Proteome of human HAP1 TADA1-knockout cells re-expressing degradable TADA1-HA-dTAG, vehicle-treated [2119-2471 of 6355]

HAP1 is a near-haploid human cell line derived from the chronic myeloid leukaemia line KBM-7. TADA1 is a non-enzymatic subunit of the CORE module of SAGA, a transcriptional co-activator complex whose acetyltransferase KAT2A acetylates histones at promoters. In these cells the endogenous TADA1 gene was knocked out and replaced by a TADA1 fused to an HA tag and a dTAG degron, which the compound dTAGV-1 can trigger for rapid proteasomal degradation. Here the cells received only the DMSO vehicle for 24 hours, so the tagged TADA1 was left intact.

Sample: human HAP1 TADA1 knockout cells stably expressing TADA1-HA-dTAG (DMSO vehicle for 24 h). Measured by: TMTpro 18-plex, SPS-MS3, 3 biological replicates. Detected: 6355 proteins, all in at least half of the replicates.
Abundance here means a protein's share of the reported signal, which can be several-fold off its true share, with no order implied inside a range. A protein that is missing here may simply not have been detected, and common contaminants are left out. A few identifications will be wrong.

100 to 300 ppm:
AAAS (Aladin) [Q9NRG9]; ABHD10 (Palmitoyl-protein thioesterase ABHD10, mitochondrial) [Q9NUJ1]; ACADM (Medium-chain specific acyl-CoA dehydrogenase, mitochondrial) [P11310]; ACADSB (Short/branched chain specific acyl-CoA dehydrogenase, mitochondrial) [P45954]; ACSL4 (Long-chain-fatty-acid--CoA ligase 4) [O60488]; ACY1 (Aminoacylase-1) [Q03154]; AGO2 (Protein argonaute-2) [Q9UKV8]; AKAP8L (A-kinase anchor protein 8-like) [Q9ULX6]; ANKHD1 (Ankyrin repeat and KH domain-containing protein 1) [Q8IWZ3]; ANLN (Anillin) [Q9NQW6]; ARAP1 (Arf-GAP with Rho-GAP domain, ANK repeat and PH domain-containing protein 1) [Q96P48].
ARFGAP2 (ADP-ribosylation factor GTPase-activating protein 2) [Q8N6H7]; ARL1 (ADP-ribosylation factor-like protein 1) [P40616]; ASPH (Aspartyl/asparaginyl beta-hydroxylase) [Q12797]; ATAD3A (ATPase family AAA domain-containing protein 3A) [Q9NVI7]; ATP5MC2/ATP5MC3/ATP5MC1 (ATP synthase F(0) complex subunit C2, mitochondrial) [Q06055]; ATP5PF (ATP synthase peripheral stalk subunit F6, mitochondrial) [P18859]; ATR (Serine/threonine-protein kinase ATR) [Q13535]; AUP1 (Lipid droplet-regulating VLDL assembly factor AUP1) [Q9Y679]; BAG3 (BAG family molecular chaperone regulator 3) [O95817]; BCS1L (Mitochondrial chaperone BCS1) [Q9Y276]; BLM (RecQ-like DNA helicase BLM) [P54132].
BPNT2 (Golgi-resident adenosine 3',5'-bisphosphate 3'-phosphatase) [Q9NX62]; BRD3 (Bromodomain-containing protein 3) [Q15059]; C9orf78 (Splicing factor C9orf78) [Q9NZ63]; CAPZA2 (F-actin-capping protein subunit alpha-2) [P47755]; CASP3 (Caspase-3) [P42574]; CBX2 (Chromobox protein homolog 2) [Q14781]; CCZ1B/CCZ1 (Vacuolar fusion protein CCZ1 homolog B) [P86790]; CDC16 (Cell division cycle protein 16 homolog) [Q13042]; CDK7 (Cyclin-dependent kinase 7) [P50613]; CDK9 (Cyclin-dependent kinase 9) [P50750]; CHD3 (Chromodomain-helicase-DNA-binding protein 3) [Q12873].
CHMP1A (Charged multivesicular body protein 1a) [Q9HD42]; CHMP3 (Charged multivesicular body protein 3) [Q9Y3E7]; CHMP5 (Charged multivesicular body protein 5) [Q9NZZ3]; CHTOP (Chromatin target of PRMT1 protein) [Q9Y3Y2]; CISD1 (CDGSH iron-sulfur domain-containing protein 1) [Q9NZ45]; CLPTM1 (Putative lipid scramblase CLPTM1) [O96005]; CMPK1 (UMP-CMP kinase) [P30085]; CNPY2 (Protein canopy homolog 2) [Q9Y2B0]; COG4 (Conserved oligomeric Golgi complex subunit 4) [Q9H9E3]; COMMD9 (COMM domain-containing protein 9) [Q9P000]; COPS8 (COP9 signalosome complex subunit 8) [Q99627].
CPOX (Oxygen-dependent coproporphyrinogen-III oxidase, mitochondrial) [P36551]; CSTF2T (Cleavage stimulation factor subunit 2 tau variant) [Q9H0L4]; CTPS2 (CTP synthase 2) [Q9NRF8]; DAG1 (Dystroglycan 1) [Q14118]; DCK (Deoxycytidine kinase) [P27707]; DCLK1 (Serine/threonine-protein kinase DCLK1) [O15075]; DCPS (m7GpppX diphosphatase) [Q96C86]; DCTPP1 (dCTP pyrophosphatase 1) [Q9H773]; DCUN1D5 (DCN1-like protein 5) [Q9BTE7]; DDAH1 (N(G),N(G)-dimethylarginine dimethylaminohydrolase 1) [O94760]; DDAH2 (Putative hydrolase DDAH2) [O95865].
DHCR24 (Delta(24)-sterol reductase) [Q15392]; DHPS (Deoxyhypusine synthase) [P49366]; DHRS7 (Dehydrogenase/reductase SDR family member 7) [Q9Y394]; DHTKD1 (2-oxoadipate dehydrogenase complex component E1) [Q96HY7]; DPF2 (Zinc finger protein ubi-d4) [Q92785]; DUS3L (tRNA-dihydrouridine(47) synthase [NAD(P)(+)]-like) [Q96G46]; DYNLRB1 (Dynein light chain roadblock-type 1) [Q9NP97]; ECI2 (Enoyl-CoA delta isomerase 2) [O75521]; EEFSEC (Selenocysteine-specific elongation factor) [P57772]; EHD1 (EH domain-containing protein 1) [Q9H4M9]; EHMT2 (Histone-lysine N-methyltransferase EHMT2) [Q96KQ7].
ENY2 (Transcription and mRNA export factor ENY2) [Q9NPA8]; EP400 (E1A-binding protein p400) [Q96L91]; ERCC6L (DNA excision repair protein ERCC-6-like) [Q2NKX8]; ERLIN2 (Erlin-2) [O94905]; EXOC2 (Exocyst complex component 2) [Q96KP1]; EXOC4 (Exocyst complex component 4) [Q96A65]; EXOC7 (Exocyst complex component 7) [Q9UPT5]; EXOSC2 (Exosome complex component RRP4) [Q13868]; EXOSC3 (Exosome complex component RRP40) [Q9NQT5]; FAH (Fumarylacetoacetase) [P16930]; FAM162A (Protein FAM162A) [Q96A26].
FBXO22 (F-box only protein 22) [Q8NEZ5]; FOCAD (Focadhesin) [Q5VW36]; FOXRED1 (FAD-dependent oxidoreductase domain-containing protein 1) [Q96CU9]; FRG1 (Protein FRG1) [Q14331]; FTO (Alpha-ketoglutarate-dependent dioxygenase FTO) [Q9C0B1]; GCDH (Glutaryl-CoA dehydrogenase, mitochondrial) [Q92947]; GINS3 (DNA replication complex GINS protein PSF3) [Q9BRX5]; GMFB (Glia maturation factor beta) [P60983]; GNL3L (Guanine nucleotide-binding protein-like 3-like protein) [Q9NVN8]; GOLGA2 (Golgin subfamily A member 2) [Q08379]; GOLGA4 (Golgin subfamily A member 4) [Q13439].
GOLIM4 (Golgi integral membrane protein 4) [O00461]; GOLPH3 (Golgi phosphoprotein 3) [Q9H4A6]; GPD1L (Glycerol-3-phosphate dehydrogenase 1-like protein) [Q8N335]; GPRASP2 (G-protein coupled receptor-associated sorting protein 2) [Q96D09]; GPX1 (Glutathione peroxidase 1) [P07203]; GSN (Gelsolin) [P06396]; GTF2B (Transcription initiation factor IIB) [Q00403]; GTPBP10 (GTP-binding protein 10) [A4D1E9]; H3-7 (Histone H3-7) [Q5TEC6]; HDHD5 (Haloacid dehalogenase-like hydrolase domain-containing 5) [Q9BXW7]; HEATR3 (HEAT repeat-containing protein 3) [Q7Z4Q2].
HEATR6 (HEAT repeat-containing protein 6) [Q6AI08]; HERC1 (Probable E3 ubiquitin-protein ligase HERC1) [Q15751]; HERC2 (E3 ubiquitin-protein ligase HERC2) [O95714]; HERC4 (Probable E3 ubiquitin-protein ligase HERC4) [Q5GLZ8]; HMG20A (High mobility group protein 20A) [Q9NP66]; HOOK3 (Protein Hook homolog 3) [Q86VS8]; HPF1 (Histone PARylation factor 1) [Q9NWY4]; HSBP1 (Heat shock factor-binding protein 1) [O75506]; HSPA12A (Heat shock 70 kDa protein 12A) [O43301]; HYPK (Huntingtin-interacting protein K) [Q9NX55]; IMPA1 (Inositol monophosphatase 1) [P29218].
INTS4 (Integrator complex subunit 4) [Q96HW7]; IRF2BP2 (Interferon regulatory factor 2-binding protein 2) [Q7Z5L9]; ISY1 (Pre-mRNA-splicing factor ISY1 homolog) [Q9ULR0]; ITSN1 (Intersectin-1) [Q15811]; IVD (Isovaleryl-CoA dehydrogenase, mitochondrial) [P26440]; KIFC1 (Kinesin-like protein KIFC1) [Q9BW19]; KIN (DNA/RNA-binding protein KIN17) [O60870]; KRI1 (Protein KRI1 homolog) [Q8N9T8]; LLGL1 (Lethal(2) giant larvae protein homolog 1) [Q15334]; LSM14B (Protein LSM14 homolog B) [Q9BX40]; LTV1 (Protein LTV1 homolog) [Q96GA3].
LUC7L (Putative RNA-binding protein Luc7-like 1) [Q9NQ29]; LUZP1 (Leucine zipper protein 1) [Q86V48]; LZTFL1 (Leucine zipper transcription factor-like protein 1) [Q9NQ48]; MAD1L1 (Mitotic spindle assembly checkpoint protein MAD1) [Q9Y6D9]; MAP7D1 (MAP7 domain-containing protein 1) [Q3KQU3]; MAPK14 (Mitogen-activated protein kinase 14) [Q16539]; MCCC2 (Methylcrotonoyl-CoA carboxylase beta chain, mitochondrial) [Q9HCC0]; MED14 (Mediator of RNA polymerase II transcription subunit 14) [O60244]; MED17 (Mediator of RNA polymerase II transcription subunit 17) [Q9NVC6]; MED23 (Mediator of RNA polymerase II transcription subunit 23) [Q9ULK4]; METAP1 (Methionine aminopeptidase 1) [P53582].
METAP2 (Methionine aminopeptidase 2) [P50579]; METTL13 (eEF1A lysine and N-terminal methyltransferase) [Q8N6R0]; MNAT1 (CDK-activating kinase assembly factor MAT1) [P51948]; MOB1A/MOB1B (MOB kinase activator 1A) [Q9H8S9]; MPI (Mannose-6-phosphate isomerase) [P34949]; MRPL46 (Large ribosomal subunit protein mL46) [Q9H2W6]; MRPS15 (Small ribosomal subunit protein uS15m) [P82914]; MRPS25 (Small ribosomal subunit protein mS25) [P82663]; MRPS28 (Small ribosomal subunit protein bS1m) [Q9Y2Q9]; MRPS34 (Small ribosomal subunit protein mS34) [P82930]; MRPS7 (Small ribosomal subunit protein uS7m) [Q9Y2R9].
MTA3 (Metastasis-associated protein MTA3) [Q9BTC8]; MTIF2 (Translation initiation factor IF-2, mitochondrial) [P46199]; MYCBP (c-Myc-binding protein) [Q99417]; MYCBP2 (E3 ubiquitin-protein ligase MYCBP2) [O75592]; MYO10 (Unconventional myosin-X) [Q9HD67]; NADK2 (NAD kinase 2, mitochondrial) [Q4G0N4]; NARS2 (Asparaginyl-tRNA synthetase) [Q96I59]; NDC1 (Nucleoporin NDC1) [Q9BTX1]; NDUFA4 (Cytochrome c oxidase subunit NDUFA4) [O00483]; NDUFB11 (NADH dehydrogenase [ubiquinone] 1 beta subcomplex subunit 11, mitochondrial) [Q9NX14]; NDUFV2 (NADH dehydrogenase [ubiquinone] flavoprotein 2, mitochondrial) [P19404].
NELFA (Negative elongation factor A) [Q9H3P2]; NFYC (Nuclear transcription factor Y subunit gamma) [Q13952]; NHP2 (H/ACA ribonucleoprotein complex subunit 2) [Q9NX24]; NIF3L1 (NIF3-like protein 1) [Q9GZT8]; NIPSNAP2 (Protein NipSnap homolog 2) [O75323]; NOM1 (Nucleolar MIF4G domain-containing protein 1) [Q5C9Z4]; NOP53 (Ribosome biogenesis protein NOP53) [Q9NZM5]; NPM3 (Nucleoplasmin-3) [O75607]; NT5DC1 (5'-nucleotidase domain-containing protein 1) [Q5TFE4]; NT5DC2 (5'-nucleotidase domain-containing protein 2) [Q9H857]; NUCB1 (Nucleobindin-1) [Q02818].
NUP35 (Nucleoporin NUP35) [Q8NFH5]; NUP37 (Nucleoporin Nup37) [Q8NFH4]; OCIAD1 (OCIA domain-containing protein 1) [Q9NX40]; PANK4 (4'-phosphopantetheine phosphatase) [Q9NVE7]; PARVB (Beta-parvin) [Q9HBI1]; PAXBP1 (PAX3- and PAX7-binding protein 1) [Q9Y5B6]; PDCD4 (Programmed cell death protein 4) [Q53EL6]; PDCD6 (Programmed cell death protein 6) [O75340]; PDLIM7 (PDZ and LIM domain protein 7) [Q9NR12]; PEPD (Xaa-Pro dipeptidase) [P12955]; PEX19 (Peroxisomal biogenesis factor 19) [P40855].
PGM1 (Phosphoglucomutase-1) [P36871]; PIK3C3 (Phosphatidylinositol 3-kinase catalytic subunit type 3) [Q8NEB9]; PITHD1 (PITH domain-containing protein 1) [Q9GZP4]; PLS1 (Plastin-1) [Q14651]; PMVK (Phosphomevalonate kinase) [Q15126]; POGLUT2 (Protein O-glucosyltransferase 2) [Q6UW63]; POGLUT3 (Protein O-glucosyltransferase 3) [Q7Z4H8]; POLA2 (DNA polymerase alpha subunit B) [Q14181]; POLR2G (DNA-directed RNA polymerase II subunit RPB7) [P62487]; POLR2H (DNA-directed RNA polymerases I, II, and III subunit RPABC3) [P52434]; POLR3B (DNA-directed RNA polymerase III subunit RPC2) [Q9NW08].
PPHLN1 (Periphilin-1) [Q8NEY8]; PPP1R14B (Protein phosphatase 1 regulatory subunit 14B) [Q96C90]; PPP2R5E (Serine/threonine-protein phosphatase 2A 56 kDa regulatory subunit epsilon isoform) [Q16537]; PRCP (Lysosomal Pro-X carboxypeptidase) [P42785]; PRKAG1 (5'-AMP-activated protein kinase subunit gamma-1) [P54619]; PRKAR1A (cAMP-dependent protein kinase type I-alpha regulatory subunit) [P10644]; PRPS1 (Ribose-phosphate pyrophosphokinase 1) [P60891]; PSMD10 (26S proteasome non-ATPase regulatory subunit 10) [O75832]; PSMD9 (26S proteasome non-ATPase regulatory subunit 9) [O00233]; PTBP2 (Polypyrimidine tract-binding protein 2) [Q9UKA9]; PTGFRN (Prostaglandin F2 receptor negative regulator) [Q9P2B2].
PTPRF (Receptor-type tyrosine-protein phosphatase F) [P10586]; PWP1 (Periodic tryptophan protein 1 homolog) [Q13610]; QSOX2 (Sulfhydryl oxidase 2) [Q6ZRP7]; RAP1B/RAP1BL (Ras-related protein Rap-1b) [P61224]; RBM27 (RNA-binding protein 27) [Q9P2N5]; RBM8A (RNA-binding protein 8A) [Q9Y5S9]; RDH11 (Retinol dehydrogenase 11) [Q8TC12]; RELA (Transcription factor p65) [Q04206]; REXO2 (Oligoribonuclease, mitochondrial) [Q9Y3B8]; RMDN3 (Regulator of microtubule dynamics protein 3) [Q96TC7]; RNF214 (RING finger protein 214) [Q8ND24].
RNPS1 (RNA-binding protein with serine-rich domain 1) [Q15287]; RPA3 (Replication protein A 14 kDa subunit) [P35244]; RPAP1 (RNA polymerase II-associated protein 1) [Q9BWH6]; RPL26 (Large ribosomal subunit protein uL24) [P61254]; RPRD1A (Regulation of nuclear pre-mRNA domain-containing protein 1A) [Q96P16]; RPS28 (Small ribosomal subunit protein eS28) [P62857]; RPUSD2 (Pseudouridylate synthase RPUSD2) [Q8IZ73]; RTN1 (Reticulon-1) [Q16799]; SARS2 (Serine--tRNA ligase, mitochondrial) [Q9NP81]; SEC22B (Vesicle-trafficking protein SEC22b) [O75396]; SEC62 (Translocation protein SEC62) [Q99442].
SEL1L (Protein sel-1 homolog 1) [Q9UBV2]; SELENOH (Selenoprotein H) [Q8IZQ5]; SLC16A3 (Monocarboxylate transporter 4) [O15427]; SLC25A5 (ADP/ATP translocase 2) [P05141]; SLC25A6 (ADP/ATP translocase 3) [P12236]; SLC4A7 (Sodium bicarbonate cotransporter 3) [Q9Y6M7]; SMARCE1 (SWI/SNF-related matrix-associated actin-dependent regulator of chromatin subfamily E member 1) [Q969G3]; SNU13 (NHP2-like protein 1) [P55769]; SPDL1 (Protein Spindly) [Q96EA4]; SPEN (Msx2-interacting protein) [Q96T58]; SPG21 (Maspardin) [Q9NZD8].
SQLE (Squalene monooxygenase) [Q14534]; SRFBP1 (Serum response factor-binding protein 1) [Q8NEF9]; SRPK2 (SRSF protein kinase 2) [P78362]; SRSF5 (Serine/arginine-rich splicing factor 5) [Q13243]; STXBP1 (Syntaxin-binding protein 1) [P61764]; SUN1 (SUN domain-containing protein 1) [O94901]; TACO1 (Translational activator of cytochrome c oxidase 1) [Q9BSH4]; TBC1D9B (TBC1 domain family member 9B) [Q66K14]; TCAF1 (TRPM8 channel-associated factor 1) [Q9Y4C2]; TGS1 (Trimethylguanosine synthase) [Q96RS0]; THOC7 (THO complex subunit 7) [Q6I9Y2].
TIGAR (Fructose-2,6-bisphosphatase TIGAR) [Q9NQ88]; TIPRL (TIP41-like protein) [O75663]; TLE3 (Transducin-like enhancer protein 3) [Q04726]; TMA7 (Translation machinery-associated protein 7) [Q9Y2S6]; TMEM43 (Transmembrane protein 43) [Q9BTV4]; TOMM20 (Mitochondrial import receptor subunit TOM20 homolog) [Q15388]; TOMM5 (Mitochondrial import receptor subunit TOM5 homolog) [Q8N4H5]; TRAF2 (TNF receptor-associated factor 2) [Q12933]; TRIP11 (Thyroid receptor-interacting protein 11) [Q15643]; TRIP6 (Thyroid receptor-interacting protein 6) [Q15654]; TRMT1 (tRNA (guanine(26)-N(2))-dimethyltransferase) [Q9NXH9].
TRNT1 (CCA tRNA nucleotidyltransferase 1, mitochondrial) [Q96Q11]; TTC5 (Tetratricopeptide repeat protein 5) [Q8N0Z6]; TXNDC17 (Thioredoxin domain-containing protein 17) [Q9BRA2]; UACA (Uveal autoantigen with coiled-coil domains and ankyrin repeats) [Q9BZF9]; UBA5 (Ubiquitin-like modifier-activating enzyme 5) [Q9GZZ9]; UBQLN2 (Ubiquilin-2) [Q9UHD9]; UBXN1 (UBX domain-containing protein 1) [Q04323]; UCHL3 (Ubiquitin carboxyl-terminal hydrolase isozyme L3) [P15374]; USP47 (Ubiquitin carboxyl-terminal hydrolase 47) [Q96K76]; USP8 (Ubiquitin carboxyl-terminal hydrolase 8) [P40818]; UTP3 (Something about silencing protein 10) [Q9NQZ2].
VAC14 (Protein VAC14 homolog) [Q08AM6]; VAV2 (Guanine nucleotide exchange factor VAV2) [P52735]; VCPIP1 (Deubiquitinating protein VCPIP1) [Q96JH7]; VPS4B (Vacuolar protein sorting-associated protein 4B) [O75351]; WDR4 (tRNA (guanine-N(7)-)-methyltransferase non-catalytic subunit WDR4) [P57081]; YARS2 (Tyrosine--tRNA ligase, mitochondrial) [Q9Y2Z4]; YBX3 (Y-box-binding protein 3) [P16989]; ZMYM2 (Zinc finger MYM-type protein 2) [Q9UBW7]; ZNF207 (BUB3-interacting and GLEBS motif-containing protein ZNF207) [O43670]; ZNF512 (Zinc finger protein 512) [Q96ME7].

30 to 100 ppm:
ACOT13 (Acyl-coenzyme A thioesterase 13) [Q9NPJ3]; ACP1 (Low molecular weight phosphotyrosine protein phosphatase) [P24666]; AKAP13 (A-kinase anchor protein 13) [Q12802]; ARF6 (ADP-ribosylation factor 6) [P62330]; ARFGAP1 (ADP-ribosylation factor GTPase-activating protein 1) [Q8N6T3]; ASMTL (Probable bifunctional dTTP/UTP pyrophosphatase/methyltransferase protein) [O95671]; ATL2 (Atlastin-2) [Q8NHH9]; CDC123 (Translation initiation factor eIF2 assembly protein) [O75794]; CDC40 (Pre-mRNA-processing factor 17) [O60508]; CHMP2A (Charged multivesicular body protein 2a) [O43633]; COMMD4 (COMM domain-containing protein 4) [Q9H0A8]; CORO1A (Coronin-1A) [P31146]; COX5A (Cytochrome c oxidase subunit 5A, mitochondrial) [P20674]; CPSF4 (Cleavage and polyadenylation specificity factor subunit 4) [O95639].
CWC15 (Spliceosome-associated protein CWC15 homolog) [Q9P013]; CWC27 (Spliceosome-associated protein CWC27 homolog) [Q6UX04]; EIF4E (Eukaryotic translation initiation factor 4E) [P06730]; ELAVL2/ELAVL4 (ELAV-like protein 2) [Q12926]; ERAL1 (GTPase Era, mitochondrial) [O75616]; ERCC2 (General transcription and DNA repair factor IIH helicase subunit XPD) [P18074]; FLAD1 (FAD synthase) [Q8NFF5]; FMR1 (Fragile X messenger ribonucleoprotein 1) [Q06787]; GHITM (Growth hormone-inducible transmembrane protein) [Q9H3K2]; GUF1 (Translation factor GUF1, mitochondrial) [Q8N442]; ITGAV (Integrin alpha-V) [P06756]; KATNA1 (Katanin p60 ATPase-containing subunit A1) [O75449]; KIF14 (Kinesin-like protein KIF14) [Q15058]; KIF20B (Kinesin-like protein KIF20B) [Q96Q89].
LAMP2 (Lysosome-associated membrane glycoprotein 2) [P13473]; LEMD2 (LEM domain-containing protein 2) [Q8NC56]; LRWD1 (Leucine-rich repeat and WD repeat-containing protein 1) [Q9UFC0]; LZIC (Protein LZIC) [Q8WZA0]; MAP3K20 (Mitogen-activated protein kinase kinase kinase 20) [Q9NYL2]; MAVS (Mitochondrial antiviral-signaling protein) [Q7Z434]; MED18 (Mediator of RNA polymerase II transcription subunit 18) [Q9BUE0]; MKRN2 (E3 ubiquitin-protein ligase makorin-2) [Q9H000]; MRPL44 (Large ribosomal subunit protein mL44) [Q9H9J2]; MRPS6 (Small ribosomal subunit protein bS6m) [P82932]; MTX2 (Metaxin-2) [O75431]; NAA35 (N-alpha-acetyltransferase 35, NatC auxiliary subunit) [Q5VZE5]; NDUFAF4 (NADH dehydrogenase [ubiquinone] 1 alpha subcomplex assembly factor 4) [Q9P032]; NFXL1 (NF-X1-type zinc finger protein NFXL1) [Q6ZNB6].
NTPCR (Cancer-related nucleoside-triphosphatase) [Q9BSD7]; NUBP2 (Cytosolic Fe-S cluster assembly factor NUBP2) [Q9Y5Y2]; P4HA2 (Prolyl 4-hydroxylase subunit alpha-2) [O15460]; PHIP (PH-interacting protein) [Q8WWQ0]; POLD2 (DNA polymerase delta subunit 2) [P49005]; PQBP1 (Polyglutamine-binding protein 1) [O60828]; PREB (Guanine nucleotide-exchange factor SEC12) [Q9HCU5]; PRKRA (Interferon-inducible double-stranded RNA-dependent protein kinase activator A) [O75569]; PRPSAP1 (Phosphoribosyl pyrophosphate synthase-associated protein 1) [Q14558]; RAB5A (Ras-related protein Rab-5A) [P20339]; RBM42 (RNA-binding protein 42) [Q9BTD8]; RNGTT (mRNA-capping enzyme) [O60942]; ROCK1 (Rho-associated protein kinase 1) [Q13464]; RP2 (Protein XRP2) [O75695].
RPA2 (Replication protein A 32 kDa subunit) [P15927]; RPL37 (Large ribosomal subunit protein eL37) [P61927]; RPS6KA1 (Ribosomal protein S6 kinase alpha-1) [Q15418]; SCARB1 (Scavenger receptor class B member 1) [Q8WTV0]; SH3GL3 (Endophilin-A3) [Q99963]; SLX9 (Ribosome biogenesis protein SLX9 homolog) [Q9NSI2]; SMARCB1 (SWI/SNF-related matrix-associated actin-dependent regulator of chromatin subfamily B member 1) [Q12824]; SMG1 (Serine/threonine-protein kinase SMG1) [Q96Q15]; SPC25 (Kinetochore protein Spc25) [Q9HBM1]; TCF25 (Ribosome quality control complex subunit TCF25) [Q9BQ70]; TFB2M (Dimethyladenosine transferase 2, mitochondrial) [Q9H5Q4]; TMED4 (Transmembrane emp24 domain-containing protein 4) [Q7Z7H5]; TMED9 (Transmembrane emp24 domain-containing protein 9) [Q9BVK6]; TNS3 (Tensin-3) [Q68CZ2].
TRAPPC11 (Trafficking protein particle complex subunit 11) [Q7Z392]; TWF1 (Twinfilin-1) [Q12792]; USP22 (Ubiquitin carboxyl-terminal hydrolase 22) [Q9UPT9]; VKORC1L1 (Vitamin K epoxide reductase complex subunit 1-like protein 1) [Q8N0U8]; WASHC4 (WASH complex subunit 4) [Q2M389]; XPNPEP3 (Xaa-Pro aminopeptidase 3) [Q9NQH7]; YTHDC1 (YTH domain-containing protein 1) [Q96MU7]; ZC3HC1 (Zinc finger C3HC-type protein 1) [Q86WB0]; ZNF281 (Zinc finger protein 281) [Q9Y2X9].